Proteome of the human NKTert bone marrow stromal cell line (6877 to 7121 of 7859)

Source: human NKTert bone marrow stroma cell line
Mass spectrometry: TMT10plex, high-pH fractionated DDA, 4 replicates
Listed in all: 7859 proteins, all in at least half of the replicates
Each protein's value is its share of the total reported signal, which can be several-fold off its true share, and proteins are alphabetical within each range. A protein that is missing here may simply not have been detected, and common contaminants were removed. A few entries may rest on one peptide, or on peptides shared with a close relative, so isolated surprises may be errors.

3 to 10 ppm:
A0A0A0MTH0 (Neuroligin-4, X-linked); AAED1 (Thioredoxin-like protein AAED1) [H0Y5J5]; ADAM23 (Disintegrin and metalloproteinase domain-containing protein 23) [E7EWD3]; AKTIP (AKT-interacting protein) [Q9H8T0]; ALKBH2 (DNA oxidative demethylase ALKBH2) [Q6NS38]; ANAPC10 (Anaphase-promoting complex subunit 10) [Q9UM13]; AP1S3 (AP-1 complex subunit sigma-3) [B8ZZZ1]; APOBEC3C (DNA dC->dU-editing enzyme APOBEC-3C) [Q9NRW3]; ARL4C (ADP-ribosylation factor-like protein 4C) [P56559]; ARLN (Sarcoplasmic/endoplasmic reticulum calcium ATPase regulator ARLN) [Q8WVX3]; ARMCX5 (Armadillo repeat-containing X-linked protein 5) [Q6P1M9]; ATG4A (Cysteine protease ATG4A) [Q8WYN0]; ATL1 (Atlastin-1) [Q8WXF7]; ATP5S (ATP synthase coupling factor B-like 1) [Q8WXQ4]; ATXN1L (Ataxin-1-like) [P0C7T5]; B3GALNT2 (UDP-GalNAc:beta-1,3-N-acetylgalactosaminyltransferase 2) [Q8NCR0]; BAK1 (Bcl-2 homologous antagonist/killer) [Q16611]; BCL2L2 (Bcl-2-like protein 2) [Q92843]; BORCS7-ASMT (Protein BORCS7-ASMT) [A0A0B4J1R7]; C19orf12 (Protein C19orf12) [Q9NSK7]; C2CD2L (Phospholipid transfer protein C2CD2L) [O14523]; C2orf76 (UPF0538 protein C2orf76) [Q3KRA6]; CA2 (Carbonic anhydrase 2) [P00918]; CACNB3 (Voltage-dependent L-type calcium channel subunit beta-3) [F8VNV8]; CASP8AP2 (CASP8-associated protein 2) [A0A087WTW5]; CCDC127 (Coiled-coil domain-containing protein 127) [Q96BQ5]; CCDC92 (Coiled-coil domain-containing protein 92) [Q53HC0]; CCNC (Cyclin-C) [E5RFK5]; CCNL1 (Cyclin-L1) [Q9UK58]; CDCA3 (Cell division cycle-associated protein 3) [F5GX58].
CDKN3 (Cyclin-dependent kinase inhibitor 3) [A0A087WWK3]; CENPP (Centromere protein P) [Q6IPU0]; CHD7 (Chromodomain-helicase-DNA-binding protein 7) [Q9P2D1]; CHPF (Chondroitin sulfate synthase 2) [Q8IZ52]; CHST12 (Carbohydrate sulfotransferase 12) [Q9NRB3]; CHST3 (Carbohydrate sulfotransferase 3) [Q7LGC8]; CLN5 (Ceroid-lipofuscinosis neuronal protein 5) [A0A024R644]; CNOT8 (CCR4-NOT transcription complex subunit 8) [B7Z9U0]; COL4A1 (Collagen alpha-1(IV) chain) [P02462]; COPRS (Coordinator of PRMT5 and differentiation stimulator) [Q9NQ92]; COQ7 (5-demethoxyubiquinone hydroxylase, mitochondrial) [H3BP28]; CREB1 (Cyclic AMP-responsive element-binding protein 1) [P16220]; CYP11A1 (Cholesterol side-chain cleavage enzyme, mitochondrial) [C9JXV4]; DEF8 (Differentially expressed in FDCP 8 homolog) [Q6ZN54]; DHRS2 (Dehydrogenase/reductase SDR family member 2, mitochondrial) [C9JZP6]; DIP2C (Disco-interacting protein 2 homolog C) [A0A0U1RQW6]; DNAJC30 (DnaJ homolog subfamily C member 30, mitochondrial) [Q96LL9]; DNPH1 (2'-deoxynucleoside 5'-phosphate N-hydrolase 1) [H0Y8X4]; DPY19L4 (Probable C-mannosyltransferase DPY19L4) [Q7Z388]; DUS1L (tRNA-dihydrouridine(16/17) synthase [NAD(P)(+)]-like) [Q6P1R4]; DYNC2I1 (Cytoplasmic dynein 2 intermediate chain 1) [Q8WVS4]; EAPP (E2F-associated phosphoprotein) [A0A087X060]; EFNB1 (Ephrin-B1) [P98172]; EIF4EBP2 (Eukaryotic translation initiation factor 4E-binding protein 2) [Q13542]; ELAC1 (Zinc phosphodiesterase ELAC protein 1) [Q9H777]; ELL2 (RNA polymerase II elongation factor ELL2) [O00472]; ENC1 (Ectoderm-neural cortex protein 1) [O14682]; EPC2 (Enhancer of polycomb homolog 2) [Q52LR7]; FAM185A (Protein FAM185A) [C9JFL0]; FAM234B (Protein FAM234B) [A2RU67].
FBXL17 (F-box and leucine-rich repeat protein 17) [H7C835]; FBXO42 (F-box only protein 42) [Q6P3S6]; FBXW8 (F-box/WD repeat-containing protein 8) [Q8N3Y1]; FGD1 (FYVE, RhoGEF and PH domain-containing protein 1) [P98174]; FGD5 (FGD5 protein) [B7ZM68]; FJX1 (Four-jointed box protein 1) [Q86VR8]; FKRP (Ribitol 5-phosphate transferase FKRP) [Q9H9S5]; FLYWCH2 (FLYWCH family member 2) [Q96CP2]; FOXJ3 (Forkhead box J3, isoform CRA_b) [C9JVP0]; FOXO3 (Forkhead box protein O3) [O43524]; FPR1 (fMet-Leu-Phe receptor) [M0R315]; FURIN (Furin) [P09958]; GALNT11 (Polypeptide N-acetylgalactosaminyltransferase 11) [B7Z3L9]; GDA (Guanine deaminase) [Q9Y2T3]; GFOD2 (Glucose-fructose oxidoreductase domain-containing protein 2) [Q3B7J2]; GMNN (Geminin) [C9K0U5]; GPAT3 (Glycerol-3-phosphate acyltransferase 3) [Q53EU6]; GPR39 (G-protein coupled receptor 39) [O43194]; GTDC1 (tRNA-queuosine alpha-mannosyltransferase) [Q4AE62]; GUCY1B3 (Guanylate cyclase 1, soluble, beta 3, isoform CRA_c) [B7Z685]; HEXIM2 (Protein HEXIM2) [Q96MH2]; HMGXB4 (HMG domain-containing protein 4) [B0QXZ8]; HYAL2 (Hyaluronidase-2) [Q12891]; IFT25 (Intraflagellar transport protein 25 homolog) [Q9Y547]; IL13RA1 (Interleukin-13 receptor subunit alpha-1) [P78552]; IMPA2 (Inositol monophosphatase 2) [O14732]; INO80E (INO80 complex subunit E) [H3BNM4]; IPMK (Inositol polyphosphate multikinase) [Q8NFU5]; IPPK (Inositol-pentakisphosphate 2-kinase) [Q9H8X2]; ITPKC (Inositol-trisphosphate 3-kinase C) [Q96DU7].
JADE2 (Protein Jade-2) [A0A0C4DFT8]; JADE3 (Protein Jade-3) [Q92613]; JMJD8 (JmjC domain-containing protein 8) [H3BMF2]; KIAA0513 (Uncharacterized protein KIAA0513) [O60268]; KIAA0930 (Uncharacterized protein KIAA0930) [B0QY18]; KIF18B (Kinesin-like protein KIF18B) [Q86Y91]; KIFAP3 (Kinesin-associated protein 3) [Q92845]; KL (Klotho) [Q9UEF7]; KLHL8 (Kelch-like protein 8) [Q9P2G9]; LACE1 (Lactation elevated protein 1) [H0Y5F4]; LATS2 (Serine/threonine-protein kinase LATS2) [Q9NRM7]; LIX1 (Protein limb expression 1 homolog) [Q8N485]; LPCAT3 (Lysophospholipid acyltransferase 5) [Q6P1A2]; LRCH4 (Leucine-rich repeat and calponin homology domain-containing protein 4) [O75427]; LRP8 (Low-density lipoprotein receptor-related protein 8) [Q14114]; LRR1 (Leucine-rich repeat protein 1) [Q96L50]; MAD2L1BP (MAD2L1-binding protein) [Q15013]; MAFG (Transcription factor MafG) [O15525]; MAGI1 (Membrane-associated guanylate kinase, WW and PDZ domain-containing protein 1) [H7C4U7]; MARCHF5 (E3 ubiquitin-protein ligase MARCHF5) [Q9NX47]; MED29 (Intersex-like (Drosophila)) [B4DUA7]; MELTF (Melanotransferrin) [P08582]; METTL10 (Protein-lysine N-methyltransferase METTL10) [A0A087WVN1]; MIER2 (Mesoderm induction early response protein 2) [Q8N344]; MITD1 (MIT domain-containing protein 1) [B8ZZL5]; MMACHC (Methylmalonic aciduria and homocystinuria type C protein) [A0A0C4DGU2]; MPV17 (Protein Mpv17) [A8MPV4]; MRPS23 (Small ribosomal subunit protein mS23) [Q9Y3D9]; MSI2 (RNA-binding protein Musashi homolog 2) [B4DHE8]; MSMO1 (Methylsterol monooxygenase 1) [Q15800].
MTF1 (Metal regulatory transcription factor 1) [Q14872]; MTIF3 (Translation initiation factor IF-3, mitochondrial) [Q9H2K0]; MUC19 (Mucin-19) [Q7Z5P9]; NAB1 (NGFI-A-binding protein 1) [Q13506]; NCOA2 (Nuclear receptor coactivator 2) [Q15596]; NDEL1 (Nuclear distribution protein nudE-like 1) [A6NIZ0]; NDN (Necdin) [Q99608]; NDUFB6 (NADH dehydrogenase [ubiquinone] 1 beta subcomplex subunit 6) [A0A087WZX2]; NFIB (Nuclear factor 1) [A0A0A0MRX8]; NPRL2 (GATOR1 complex protein NPRL2) [Q8WTW4]; NR2C1 (Nuclear receptor subfamily 2 group C member 1) [P13056]; NRM (Nurim) [Q8IXM6]; NT5C (5'(3')-deoxyribonucleotidase, cytosolic type) [J3KRC4]; NUBP2 (Cytosolic Fe-S cluster assembly factor NUBP2) [H3BNF0]; NUBPL (Iron-sulfur cluster transfer protein NUBPL) [Q8TB37]; ODC1 (Ornithine decarboxylase) [P11926]; PALB2 (Partner and localizer of BRCA2) [H3BN63]; PALM2 (Protein PALM2-AKAP2) [B1ALY0]; PAQR3 (Progestin and adipoQ receptor family member 3) [D6RDU4]; PBX3 (Pre-B-cell leukemia transcription factor 3) [P40426]; PCDHB3 (Protocadherin beta-3) [Q9Y5E6]; PCDHB8 (Protocadherin beta-8) [Q9UN66]; PCGF6 (Polycomb group RING finger protein 6) [Q9BYE7]; PDK3 ([Pyruvate dehydrogenase (acetyl-transferring)] kinase isozyme 3, mitochondrial) [Q15120]; PEX12 (Peroxisome assembly protein 12) [A0A075B773]; PEX6 (Peroxisomal ATPase PEX6) [Q13608]; PIGA (Phosphatidylinositol N-acetylglucosaminyltransferase subunit A) [P37287]; PIGBOS1 (Protein PIGBOS1) [A0A0B4J2F0]; PIGW (Glucosaminyl-phosphatidylinositol-acyltransferase PIGW) [Q7Z7B1]; PIK3CB (Phosphatidylinositol 4,5-bisphosphate 3-kinase catalytic subunit beta isoform) [H0Y871].
PLEKHA3 (Pleckstrin homology domain-containing family A member 3) [Q9HB20]; PLEKHM1 (Pleckstrin homology domain-containing family M member 1) [Q9Y4G2]; PLP2 (Proteolipid protein 2) [Q04941]; POLG2 (DNA polymerase subunit gamma-2) [Q9UHN1]; POLR3E (DNA-directed RNA polymerase III subunit RPC5) [A0A0C4DH01]; POP7 (Ribonuclease P protein subunit p20) [C9JYM0]; PPP1R11 (E3 ubiquitin-protein ligase PPP1R11) [O60927]; PPTC7 (Protein phosphatase PTC7 homolog) [Q8NI37]; PRDM11 (PR domain-containing protein 11) [A0A087WWZ6]; PRDM2 (PR domain zinc finger protein 2) [Q13029]; PRG4 (Proteoglycan 4) [A0A0U1RR20]; PRKCE (Protein kinase C epsilon type) [Q02156]; PSMG4 (Proteasome assembly chaperone 4) [Q5JS54]; PTPRA (Receptor-type tyrosine-protein phosphatase alpha) [P18433]; PXDC1 (PX domain-containing protein 1) [Q5TGL8]; RAB3IL1 (Guanine nucleotide exchange factor for Rab-3A) [Q8TBN0]; RAD54L2 (Helicase ARIP4) [Q9Y4B4]; RAD9A (Cell cycle checkpoint control protein RAD9A) [F5H492]; RBBP8 (DNA endonuclease RBBP8) [I6L8A6]; RBM4 (RNA-binding protein 4) [Q9BWF3]; RBPMS (HCG2043421, isoform CRA_c) [B4E3T4]; RCAN1 (Calcipressin-1) [E9PD55]; RCHY1 (RING finger and CHY zinc finger domain-containing protein 1) [Q96PM5]; REXO1 (RNA exonuclease 1 homolog) [Q8N1G1]; RGN (Regucalcin) [Q15493]; RGS20 (Regulator of G-protein-signaling 20) [B3KSW4]; RHBDD1 (Rhomboid-related protein 4) [B9A054]; RHBDF1 (Inactive rhomboid protein 1) [Q96CC6]; RNF10 (RING finger protein 10) [H0YFQ9]; RNF138 (E3 ubiquitin-protein ligase RNF138) [Q8WVD3].
RSPRY1 (RING finger and SPRY domain-containing protein 1) [Q96DX4]; RTEL1 (Regulator of telomere elongation helicase 1) [F6WH68]; SAPCD2 (Suppressor APC domain-containing protein 2) [Q86UD0]; SCN4A (Sodium channel protein type 4 subunit alpha) [J3QQZ1]; SEC22A (Vesicle-trafficking protein SEC22a) [C9JDJ8]; SELT (Selenoprotein T) [A0A087WVA1]; SETMAR (Histone-lysine N-methyltransferase SETMAR) [B9ZVV8]; SH3BGRL2 (SH3 domain-binding glutamic acid-rich-like protein 2) [Q9UJC5]; SIVA1 (Apoptosis regulatory protein Siva) [B4DTY2]; SLC1A3 (Excitatory amino acid transporter 1) [A0A087WT87]; SLC1A4 (Neutral amino acid transporter A) [P43007]; SLC25A14 (Brain mitochondrial carrier protein 1) [F6SL11]; SLC25A40 (Mitochondrial glutathione transporter SLC25A40) [Q8TBP6]; SLC26A2 (Sulfate transporter) [P50443]; SLC26A6 (Solute carrier family 26 member 6) [C9J6Y3]; SLC30A6 (Solute carrier family 30 (Zinc transporter), member 6, isoform CRA_b) [B5MCR8]; SLC35E1 (Solute carrier family 35 member E1) [Q96K37]; SMIM20 (Small integral membrane protein 20) [Q8N5G0]; SNX19 (Sorting nexin-19) [Q92543]; SPPL2B (Signal peptide peptidase-like 2B) [A0A087WZ50]; SSH1 (Protein phosphatase Slingshot homolog 1) [Q8WYL5]; ST3GAL1 (CMP-N-acetylneuraminate-beta-galactosamide-alpha-2,3-sialyltransferase 1) [E5RGL4]; STC2 (Stanniocalcin-2) [H0YB13]; STEAP2 (Metalloreductase STEAP2) [B5MC02]; STX10 (Syntaxin-10) [O60499]; SULT1B1 (Sulfotransferase 1B1) [O43704]; SUPT7L (STAGA complex 65 subunit gamma) [O94864]; SYT1 (Synaptotagmin I, isoform CRA_b) [J3KQA0]; SYTL4 (Synaptotagmin-like protein 4) [Q96C24]; TATDN3 (Deoxyribonuclease TATDN3) [Q17R31].
TBC1D20 (TBC1 domain family member 20) [Q96BZ9]; TBX3 (T-box transcription factor TBX3) [A0A087WW95]; TCTN3 (Chromosome 10 open reading frame 61) [A0A0C4DFN5]; TICRR (Treslin) [Q7Z2Z1]; TIMM10B (Mitochondrial import inner membrane translocase subunit Tim10 B) [Q9Y5J6]; TIMM13 (Mitochondrial import inner membrane translocase subunit Tim13) [Q9Y5L4]; TLCD3A (TLC domain-containing protein 3A) [Q8TBR7]; TMEM104 (Transmembrane protein 104) [Q8NE00]; TMEM222 (Chromosome 1 open reading frame 160, isoform CRA_e) [H0Y861]; TMEM237 (Transmembrane protein 237) [A0A087WWU1]; TMUB2 (Transmembrane and ubiquitin-like domain-containing protein 2) [E7ESS3]; TNFRSF1A (Tumor necrosis factor receptor superfamily member 1A) [F5H061]; TNIK (TRAF2 and NCK-interacting protein kinase) [Q9UKE5]; TPCN1 (Two pore calcium channel protein 1) [B7Z3R2]; TRIT1 (tRNA dimethylallyltransferase) [Q9H3H1]; TTC12 (Tetratricopeptide repeat protein 12) [A8MTE9]; UBE2A (Ubiquitin-conjugating enzyme E2 A) [A0A0D9SEZ6]; ULK1 (Serine/threonine-protein kinase ULK1) [O75385]; UPRT (Uncharacterized protein) [A0A0A0MRR5]; USP20 (Ubiquitin carboxyl-terminal hydrolase 20) [Q9Y2K6]; USP30 (Ubiquitin carboxyl-terminal hydrolase 30) [B3KUS5]; USP9Y (Ubiquitin carboxyl-terminal hydrolase 9Y) [O00507]; VAMP3 (Vesicle-associated membrane protein 3) [Q15836]; VHL (von Hippel-Lindau disease tumor suppressor) [P40337]; VPS9D1 (VPS9 domain-containing protein 1) [Q9Y2B5]; WDR20 (WD repeat-containing protein 20) [A0A088AWN2]; WNT5B (Protein Wnt-5b) [Q9H1J7]; YY1AP1 (YY1-associated protein 1) [Q9H869]; ZBTB20 (Zinc finger and BTB domain-containing protein 20) [Q9HC78]; ZDHHC3 (Palmitoyltransferase) [F8W6M3].
ZFAND2B (AN1-type zinc finger protein 2B) [A0A087X0D9]; ZFHX3 (Zinc finger homeobox protein 3) [Q15911]; ZFYVE27 (Protrudin) [Q5T4F4]; ZMYM2 (Zinc finger MYM-type protein 2) [Q9UBW7]; ZNF768 (Zinc finger protein 768) [H3BS42].